Title: Protein abundance in human HFFF-TERT fibroblasts 12 h after wild-type vaccinia virus infection (rows 1–276 of 7178)

Telomerase-immortalized human fetal foreskin fibroblasts were infected with wild-type vaccinia virus (Western Reserve strain) at high multiplicity. Whole-cell lysates were taken 12 h later, when late viral gene expression is under way.

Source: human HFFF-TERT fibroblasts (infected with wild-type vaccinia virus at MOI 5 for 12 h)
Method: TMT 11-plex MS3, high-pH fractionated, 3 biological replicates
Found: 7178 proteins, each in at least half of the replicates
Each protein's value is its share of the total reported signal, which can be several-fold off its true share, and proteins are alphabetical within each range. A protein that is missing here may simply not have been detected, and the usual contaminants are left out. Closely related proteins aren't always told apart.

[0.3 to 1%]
gene name	protein id	description
AHNAK	Q09666	Neuroblast differentiation-associated protein AHNAK
DYNC1H1	Q14204	Cytoplasmic dynein 1 heavy chain 1
FLNA	P21333	Filamin-A
MYH9	P35579	Myosin-9
PLEC	Q15149	Plectin
VIM	P08670	Vimentin

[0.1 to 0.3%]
gene	accession	description	matched species
ACLY	P53396	ATP-citrate synthase	Homo sapiens
ACTB	P60709	Actin, cytoplasmic 1	Homo sapiens
ACTN1	P12814	Alpha-actinin-1	Homo sapiens
ACTN4	O43707	Alpha-actinin-4	Homo sapiens
ALDOA	P04075	Fructose-bisphosphate aldolase A	Homo sapiens
ANXA6	P08133	Annexin A6	Homo sapiens
CALD1	Q05682	Caldesmon	Homo sapiens
CALR	P27797	Calreticulin	Homo sapiens
CAP1	Q01518	Adenylyl cyclase-associated protein 1	Homo sapiens
CAVIN1	Q6NZI2	Caveolae-associated protein 1	Homo sapiens
CFL2	Q9Y281	Cofilin-2	Homo sapiens
CLTC	Q00610	Clathrin heavy chain 1	Homo sapiens
COL12A1	Q99715	Collagen alpha-1(XII) chain	Homo sapiens
COL6A3	P12111	Collagen alpha-3(VI) chain	Homo sapiens
DST	Q03001	Dystonin	Homo sapiens
EEA1	Q15075	Early endosome antigen 1	Homo sapiens
EEF1A1P5	Q5VTE0	Putative elongation factor 1-alpha-like 3	Homo sapiens
EEF1A2	Q05639	Elongation factor 1-alpha 2	Homo sapiens
EEF2	P13639	Elongation factor 2	Homo sapiens
EIF3A	Q14152	Eukaryotic translation initiation factor 3 subunit A	Homo sapiens
ENO1	P06733	Alpha-enolase	Homo sapiens
EPRS1	P07814	Bifunctional glutamate/proline--tRNA ligase	Homo sapiens
FASN	P49327	Fatty acid synthase	Homo sapiens
FLNB	O75369	Filamin-B	Homo sapiens
FN1	P02751	Fibronectin	Homo sapiens
GAPDH	P04406	Glyceraldehyde-3-phosphate dehydrogenase	Homo sapiens
GOLGB1	Q14789	Golgin subfamily B member 1	Homo sapiens
H2BC18	Q5QNW6	Histone H2B type 2-F	Homo sapiens
H4C1	P62805	Histone H4	Homo sapiens
HDLBP	Q00341	Vigilin	Homo sapiens
HNRNPA2B1	P22626	Heterogeneous nuclear ribonucleoproteins A2/B1	Homo sapiens
HNRNPM	P52272	Heterogeneous nuclear ribonucleoprotein M	Homo sapiens
HNRNPU	Q00839	Heterogeneous nuclear ribonucleoprotein U	Homo sapiens
HSP90AA1	P07900	Heat shock protein HSP 90-alpha	Homo sapiens
HSP90AB1	P08238	Heat shock protein HSP 90-beta	Homo sapiens
HSP90B1	P14625	Endoplasmin	Homo sapiens
HSPA5	P11021	Endoplasmic reticulum chaperone BiP	Homo sapiens
HSPA8	P11142	Heat shock cognate 71 kDa protein	Homo sapiens
HSPD1	P10809	60 kDa heat shock protein, mitochondrial	Homo sapiens
ILF3	Q12906	Interleukin enhancer-binding factor 3	Homo sapiens
IQGAP1	P46940	Ras GTPase-activating-like protein IQGAP1	Homo sapiens
KTN1	Q86UP2	Kinectin	Homo sapiens
LDHA	P00338	L-lactate dehydrogenase A chain	Homo sapiens
LGALS1	P09382	Galectin-1	Homo sapiens
LMNA	P02545	Prelamin-A/C	Homo sapiens
LMO7	Q8WWI1	LIM domain only protein 7	Homo sapiens
LRP1	Q07954	Prolow-density lipoprotein receptor-related protein 1	Homo sapiens
MACF1	Q9UPN3	Microtubule-actin cross-linking factor 1, isoforms 1/2/3/4/5	Homo sapiens
MAP1B	P46821	Microtubule-associated protein 1B	Homo sapiens
MAP4	P27816	Microtubule-associated protein 4	Homo sapiens
MSN	P26038	Moesin	Homo sapiens
MYH10	P35580	Myosin-10	Homo sapiens
MYLK	Q15746	Myosin light chain kinase, smooth muscle	Homo sapiens
MYOF	Q9NZM1	Myoferlin	Homo sapiens
NCL	P19338	Nucleolin	Homo sapiens
NES	P48681	Nestin	Homo sapiens
NUMA1	Q14980	Nuclear mitotic apparatus protein 1	Homo sapiens
OPG077	P16714	Telomere-binding protein OPG077	Vaccinia virus
OPG110	P07242	Late transcription elongation factor OPG110	Vaccinia virus
OPG125	P68440	Scaffold protein OPG125	Vaccinia virus
OPG129	P06440	Major core protein OPG129	Vaccinia virus
OPG136	P16715	Major core protein OPG136 precursor	Vaccinia virus
OPG138	Q80HV7	25 kDa core protein OPG138	Vaccinia virus
P4HB	P07237	Protein disulfide-isomerase	Homo sapiens
PDIA3	P30101	Protein disulfide-isomerase A3	Homo sapiens
PDIA4	P13667	Protein disulfide-isomerase A4	Homo sapiens
PGK1	P00558	Phosphoglycerate kinase 1	Homo sapiens
PKM	P14618	Pyruvate kinase PKM	Homo sapiens
PLS3	P13797	Plastin-3	Homo sapiens
PRKDC	P78527	DNA-dependent protein kinase catalytic subunit	Homo sapiens
RANBP2	P49792	E3 SUMO-protein ligase RanBP2	Homo sapiens
RRBP1	Q9P2E9	Ribosome-binding protein 1	Homo sapiens
SEPTIN9	Q9UHD8	Septin-9	Homo sapiens
SPTAN1	Q13813	Spectrin alpha chain, non-erythrocytic 1	Homo sapiens
SPTBN1	Q01082	Spectrin beta chain, non-erythrocytic 1	Homo sapiens
STIP1	P31948	Stress-induced-phosphoprotein 1	Homo sapiens
TAGLN	Q01995	Transgelin	Homo sapiens
TAGLN2	P37802	Transgelin-2	Homo sapiens
TLN1	Q9Y490	Talin-1	Homo sapiens
TPM3	P06753	Tropomyosin alpha-3 chain	Homo sapiens
TPR	P12270	Nucleoprotein TPR	Homo sapiens
TUBA1B	P68363	Tubulin alpha-1B chain	Homo sapiens
TUBB3	Q13509	Tubulin beta-3 chain	Homo sapiens
TUBB4B	P68371	Tubulin beta-4B chain	Homo sapiens
UTRN	P46939	Utrophin	Homo sapiens
VACWR148	P24759	A-type inclusion protein A25	Vaccinia virus
VCL	P18206	Vinculin	Homo sapiens

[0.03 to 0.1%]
symbol	accession	protein	organism
AARS1	P49588	Alanine--tRNA ligase, cytoplasmic	Homo sapiens
ANXA1	P04083	Annexin A1	Homo sapiens
ANXA5	P08758	Annexin A5	Homo sapiens
AP2B1	P63010	AP-2 complex subunit beta	Homo sapiens
AP3B1	O00203	AP-3 complex subunit beta-1	Homo sapiens
ARCN1	P48444	Coatomer subunit delta	Homo sapiens
ATP2A2	P16615	Sarcoplasmic/endoplasmic reticulum calcium ATPase 2	Homo sapiens
ATP5F1A	P25705	ATP synthase F(1) complex subunit alpha, mitochondrial	Homo sapiens
BCAP31	P51572	B-cell receptor-associated protein 31	Homo sapiens
CALU	O43852	Calumenin	Homo sapiens
CANX	P27824	Calnexin	Homo sapiens
CAST	P20810	Calpastatin	Homo sapiens
CAV1	Q03135	Caveolin-1	Homo sapiens
CCT2	P78371	T-complex protein 1 subunit beta	Homo sapiens
CCT3	P49368	T-complex protein 1 subunit gamma	Homo sapiens
CCT4	P50991	T-complex protein 1 subunit delta	Homo sapiens
CCT5	P48643	T-complex protein 1 subunit epsilon	Homo sapiens
CCT8	P50990	T-complex protein 1 subunit theta	Homo sapiens
CFL1	P23528	Cofilin-1	Homo sapiens
CKAP4	Q07065	Cytoskeleton-associated protein 4	Homo sapiens
CKAP5	Q14008	Cytoskeleton-associated protein 5	Homo sapiens
CLIC4	Q9Y696	Chloride intracellular channel protein 4	Homo sapiens
CNN2	Q99439	Calponin-2	Homo sapiens
COL1A1	P02452	Collagen alpha-1(I) chain	Homo sapiens
COPA	P53621	Coatomer subunit alpha	Homo sapiens
COPB1	P53618	Coatomer subunit beta	Homo sapiens
COPB2	P35606	Coatomer subunit beta'	Homo sapiens
COPG1	Q9Y678	Coatomer subunit gamma-1	Homo sapiens
CORO1C	Q9ULV4	Coronin-1C	Homo sapiens
CUL4B	Q13620	Cullin-4B	Homo sapiens
DCTN1	Q14203	Dynactin subunit 1	Homo sapiens
DDX17	Q92841	Probable ATP-dependent RNA helicase DDX17	Homo sapiens
DHX9	Q08211	ATP-dependent RNA helicase A	Homo sapiens
DPYSL2	Q16555	Dihydropyrimidinase-related protein 2	Homo sapiens
DPYSL3	Q14195	Dihydropyrimidinase-related protein 3	Homo sapiens
EEF1D	P29692	Elongation factor 1-delta	Homo sapiens
EEF1G	P26641	Elongation factor 1-gamma	Homo sapiens
EHD2	Q9NZN4	EH domain-containing protein 2	Homo sapiens
EIF3CL	B5ME19	Eukaryotic translation initiation factor 3 subunit C-like protein	Homo sapiens
EIF4G1	Q04637	Eukaryotic translation initiation factor 4 gamma 1	Homo sapiens
EIF5B	O60841	Eukaryotic translation initiation factor 5B	Homo sapiens
EPB41L2	O43491	Band 4.1-like protein 2	Homo sapiens
FERMT2	Q96AC1	Fermitin family homolog 2	Homo sapiens
FLII	Q13045	Protein flightless-1 homolog	Homo sapiens
FSCN1	Q16658	Fascin	Homo sapiens
GANAB	Q14697	Neutral alpha-glucosidase AB	Homo sapiens
GARS1	P41250	Glycine--tRNA ligase	Homo sapiens
GCN1	Q92616	Stalled ribosome sensor GCN1	Homo sapiens
GDI2	P50395	Rab GDP dissociation inhibitor beta	Homo sapiens
GFPT1	Q06210	Glutamine--fructose-6-phosphate aminotransferase [isomerizing] 1	Homo sapiens
GOLGA3	Q08378	Golgin subfamily A member 3	Homo sapiens
GOLGA4	Q13439	Golgin subfamily A member 4	Homo sapiens
GSN	P06396	Gelsolin	Homo sapiens
GSPT1	P15170	Eukaryotic peptide chain release factor GTP-binding subunit ERF3A	Homo sapiens
HK1	P19367	Hexokinase-1	Homo sapiens
HMGB1	P09429	High mobility group protein B1	Homo sapiens
HNRNPA3	P51991	Heterogeneous nuclear ribonucleoprotein A3	Homo sapiens
HNRNPK	P61978	Heterogeneous nuclear ribonucleoprotein K	Homo sapiens
HNRNPL	P14866	Heterogeneous nuclear ribonucleoprotein L	Homo sapiens
HNRNPR	O43390	Heterogeneous nuclear ribonucleoprotein R	Homo sapiens
HNRNPUL2	Q1KMD3	Heterogeneous nuclear ribonucleoprotein U-like protein 2	Homo sapiens
HSPA1B	P0DMV9	Heat shock 70 kDa protein 1B	Homo sapiens
HSPA4	P34932	Heat shock 70 kDa protein 4	Homo sapiens
HSPA9	P38646	Stress-70 protein, mitochondrial	Homo sapiens
HSPB1	P04792	Heat shock protein beta-1	Homo sapiens
HSPG2	P98160	Basement membrane-specific heparan sulfate proteoglycan core protein	Homo sapiens
HSPH1	Q92598	Heat shock protein 105 kDa	Homo sapiens
HYOU1	Q9Y4L1	Hypoxia up-regulated protein 1	Homo sapiens
IMMT	Q16891	MICOS complex subunit MIC60	Homo sapiens
IPO5	O00410	Importin-5	Homo sapiens
ITGB1	P05556	Integrin beta-1	Homo sapiens
KHSRP	Q92945	Far upstream element-binding protein 2	Homo sapiens
KIF5B	P33176	Kinesin-1 heavy chain	Homo sapiens
LARS1	Q9P2J5	Leucine--tRNA ligase, cytoplasmic	Homo sapiens
LASP1	Q14847	LIM and SH3 domain protein 1	Homo sapiens
LIMA1	Q9UHB6	LIM domain and actin-binding protein 1	Homo sapiens
LMNB1	P20700	Lamin-B1	Homo sapiens
LMNB2	Q03252	Lamin-B2	Homo sapiens
LRPPRC	P42704	Leucine-rich PPR motif-containing protein, mitochondrial	Homo sapiens
LRRFIP1	Q32MZ4	Leucine-rich repeat flightless-interacting protein 1	Homo sapiens
MAP1A	P78559	Microtubule-associated protein 1A	Homo sapiens
MARCKS	P29966	Myristoylated alanine-rich C-kinase substrate	Homo sapiens
MKI67	P46013	Proliferation marker protein Ki-67	Homo sapiens
MTHFD1	P11586	C-1-tetrahydrofolate synthase, cytoplasmic	Homo sapiens
MVP	Q14764	Major vault protein	Homo sapiens
MYH11	P35749	Myosin-11	Homo sapiens
MYL12B	O14950	Myosin regulatory light chain 12B	Homo sapiens
MYO1C	O00159	Unconventional myosin-Ic	Homo sapiens
NAA15	Q9BXJ9	N-alpha-acetyltransferase 15, NatA auxiliary subunit	Homo sapiens
NEXN	Q0ZGT2	Nexilin	Homo sapiens
NME2	P22392	Nucleoside diphosphate kinase B	Homo sapiens
NONO	Q15233	Non-POU domain-containing octamer-binding protein	Homo sapiens
NPM1	P06748	Nucleophosmin	Homo sapiens
NUDC	Q9Y266	Nuclear migration protein nudC	Homo sapiens
OPG057	P04021	Envelope phospholipase OPG057	Vaccinia virus
OPG071	P06856	DNA polymerase	Vaccinia virus
OPG079	P12923	Protein OPG079	Vaccinia virus
OPG098	P03295	Core protein VP8	Vaccinia virus
OPG105	P07392	DNA-directed RNA polymerase 147 kDa polypeptide	Vaccinia virus
OPG108	P07240	Envelope protein OPG108	Vaccinia virus
OPG113	P04298	mRNA-capping enzyme catalytic subunit	Vaccinia virus
OPG130	P29191	39kDa core protein OPG130	Vaccinia virus
OPG132	P29192	Virion morphogenesis protein OPG132	Vaccinia virus
OPG145	P16712	Transcript termination protein OPG145	Vaccinia virus
OPG151	Q76ZP7	DNA-directed RNA polymerase 133 kDa polypeptide	Vaccinia virus
P4HA1	P13674	Prolyl 4-hydroxylase subunit alpha-1	Homo sapiens
PA2G4	Q9UQ80	Proliferation-associated protein 2G4	Homo sapiens
PABPC4	Q13310	Polyadenylate-binding protein 4	Homo sapiens
PALLD	Q8WX93	Palladin	Homo sapiens
PARP1	P09874	Poly [ADP-ribose] polymerase 1	Homo sapiens
PDCD6IP	Q8WUM4	Programmed cell death 6-interacting protein	Homo sapiens
PDLIM7	Q9NR12	PDZ and LIM domain protein 7	Homo sapiens
PFKL	P17858	ATP-dependent 6-phosphofructokinase, liver type	Homo sapiens
PFKP	Q01813	ATP-dependent 6-phosphofructokinase, platelet type	Homo sapiens
PFN1	P07737	Profilin-1	Homo sapiens
PGAM1	P18669	Phosphoglycerate mutase 1	Homo sapiens
PLIN3	O60664	Perilipin-3	Homo sapiens
PLOD2	O00469	Procollagen-lysine,2-oxoglutarate 5-dioxygenase 2	Homo sapiens
PPIA	P62937	Peptidyl-prolyl cis-trans isomerase A	Homo sapiens
PPIB	P23284	Peptidyl-prolyl cis-trans isomerase B	Homo sapiens
PPP1R12A	O14974	Protein phosphatase 1 regulatory subunit 12A	Homo sapiens
PRDX1	Q06830	Peroxiredoxin-1	Homo sapiens
PRDX6	P30041	Peroxiredoxin-6	Homo sapiens
PRKCSH	P14314	Glucosidase 2 subunit beta	Homo sapiens
PRPF8	Q6P2Q9	Pre-mRNA-processing-splicing factor 8	Homo sapiens
PRRC2C	Q9Y520	Protein PRRC2C	Homo sapiens
PSMD1	Q99460	26S proteasome non-ATPase regulatory subunit 1	Homo sapiens
PSMD2	Q13200	26S proteasome non-ATPase regulatory subunit 2	Homo sapiens
RAI14	Q9P0K7	Ankycorbin	Homo sapiens
RDX	P35241	Radixin	Homo sapiens
ROCK2	O75116	Rho-associated protein kinase 2	Homo sapiens
RPL3	P39023	Large ribosomal subunit protein uL3	Homo sapiens
RPL4	P36578	Large ribosomal subunit protein uL4	Homo sapiens
RPL5	P46777	Large ribosomal subunit protein uL18	Homo sapiens
RPL7A	P62424	Large ribosomal subunit protein eL8	Homo sapiens
RPL8	P62917	Large ribosomal subunit protein uL2	Homo sapiens
RPN1	P04843	Dolichyl-diphosphooligosaccharide--protein glycosyltransferase subunit 1	Homo sapiens
RPS2	P15880	Small ribosomal subunit protein uS5	Homo sapiens
RPS3	P23396	Small ribosomal subunit protein uS3	Homo sapiens
RPS3A	P61247	Small ribosomal subunit protein eS1	Homo sapiens
SEC31A	O94979	Protein transport protein Sec31A	Homo sapiens
SERPINH1	P50454	Serpin H1	Homo sapiens
SFPQ	P23246	Splicing factor, proline- and glutamine-rich	Homo sapiens
SMC1A	Q14683	Structural maintenance of chromosomes protein 1A	Homo sapiens
SND1	Q7KZF4	Staphylococcal nuclease domain-containing protein 1	Homo sapiens
SNRNP200	O75643	U5 small nuclear ribonucleoprotein 200 kDa helicase	Homo sapiens
SSB	P05455	Lupus La protein	Homo sapiens
SUPT16H	Q9Y5B9	FACT complex subunit SPT16	Homo sapiens
SYNE1	Q8NF91	Nesprin-1	Homo sapiens
TALDO1	P37837	Transaldolase	Homo sapiens
TCOF1	Q13428	Treacle protein	Homo sapiens
TCP1	P17987	T-complex protein 1 subunit alpha	Homo sapiens
THBS1	P07996	Thrombospondin-1	Homo sapiens
TKT	P29401	Transketolase	Homo sapiens
TLN2	Q9Y4G6	Talin-2	Homo sapiens
TNC	P24821	Tenascin	Homo sapiens
TNKS1BP1	Q9C0C2	182 kDa tankyrase-1-binding protein	Homo sapiens
TOP2B	Q02880	DNA topoisomerase 2-beta	Homo sapiens
TP53BP1	Q12888	TP53-binding protein 1	Homo sapiens
TPI1	P60174	Triosephosphate isomerase	Homo sapiens
TPM1	P09493	Tropomyosin alpha-1 chain	Homo sapiens
TPM4	P67936	Tropomyosin alpha-4 chain	Homo sapiens
TRIM28	Q13263	Transcription intermediary factor 1-beta	Homo sapiens
TRIO	O75962	Triple functional domain protein	Homo sapiens
UACA	Q9BZF9	Uveal autoantigen with coiled-coil domains and ankyrin repeats	Homo sapiens
UBA1	P22314	Ubiquitin-like modifier-activating enzyme 1	Homo sapiens
UBC	P0CG48	Polyubiquitin-C	Homo sapiens
UBR4	Q5T4S7	E3 ubiquitin-protein ligase UBR4	Homo sapiens
UGDH	O60701	UDP-glucose 6-dehydrogenase	Homo sapiens
UGGT1	Q9NYU2	UDP-glucose:glycoprotein glucosyltransferase 1	Homo sapiens
UGP2	Q16851	UTP--glucose-1-phosphate uridylyltransferase	Homo sapiens
USO1	O60763	General vesicular transport factor p115	Homo sapiens
VACWR085	P68716	Assembly protein G7	Vaccinia virus
VCP	P55072	Transitional endoplasmic reticulum ATPase	Homo sapiens
VDAC1	P21796	Non-selective voltage-gated ion channel VDAC1	Homo sapiens
WDR1	O75083	WD repeat-containing protein 1	Homo sapiens
XRCC5	P13010	X-ray repair cross-complementing protein 5	Homo sapiens
XRCC6	P12956	X-ray repair cross-complementing protein 6	Homo sapiens
YARS1	P54577	Tyrosine--tRNA ligase, cytoplasmic	Homo sapiens
YWHAE	P62258	14-3-3 protein epsilon	Homo sapiens
YWHAQ	P27348	14-3-3 protein theta	Homo sapiens
YWHAZ	P63104	14-3-3 protein zeta/delta	Homo sapiens
ZYX	Q15942	Zyxin	Homo sapiens

Host cytoskeletal proteins such as AHNAK, myosin-9, filamin A and vimentin still dominate. Several viral proteins already rank among the most abundant: the major core protein precursor, the telomere-binding protein, the A-type inclusion protein and the scaffold protein.